Title: Acyl-coenzyme A species in the heart of sedentary adult female F344 rats

Hearts were taken from adult female Fischer 344 rats that served as sedentary controls in an 8-week treadmill endurance training study. Five days a week they were placed on a stationary treadmill to match the handling of the trained animals. Tissue was homogenized, acyl-CoAs were enriched by solid-phase extraction and measured against a panel of targeted short-, medium- and long-chain species. Acyl-CoAs are the activated forms of fatty acids and other acids used for mitochondrial beta-oxidation, lipid synthesis and the TCA cycle, and the heart relies heavily on fatty acid oxidation for energy.

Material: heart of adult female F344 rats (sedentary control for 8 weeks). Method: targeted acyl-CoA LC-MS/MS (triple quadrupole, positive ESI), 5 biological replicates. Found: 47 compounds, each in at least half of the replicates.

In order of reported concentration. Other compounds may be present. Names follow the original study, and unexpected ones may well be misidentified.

CoA; Acetyl-CoA; CoA 18:1; CoA 20:4; CoA 18:2; CoA 16:0; CoA 18:0; CoA 14:0; CoA 14:1; CoA 16:1; CoA 14:2; CoA 16:2; Hexanoyl-CoA; CoA 12:0.
Propionyl-CoA; Malonyl-CoA; Octanoyl-CoA; Decanoyl-CoA; CoA 16:3; CoA 12:1; CoA 18:3; Butyryl-CoA; CoA 20:1; CoA 19:0; CoA 19:1; CoA 20:5; CoA 17:1; CoA 12:2.
CoA 15:1; CoA 22:1; CoA 15:0 or CoA 14:1;OH; CoA 20:2; CoA 13:0; CoA 22:6; CoA 21:0; CoA 20:0; CoA 20:3; CoA 14:0;OH; CoA 19:2; Crotonyl-CoA; CoA 21:1; CoA 12:0;OH.
CoA 22:5; CoA 22:4; 3-Hydroxypropionyl-CoA; CoA 11:0; CoA 22:2.

Free coenzyme A is the largest pool, followed by acetyl-CoA, the end product of beta-oxidation and pyruvate oxidation. Among the long-chain species, oleoyl (18:1), arachidonoyl (20:4), linoleoyl (18:2), palmitoyl (16:0) and stearoyl (18:0) CoA are the most prominent, matching the common fatty acids of cardiac lipids. Many odd-chain and polyunsaturated medium-chain entries are small panel targets, and their assignments rest on mass transitions alone.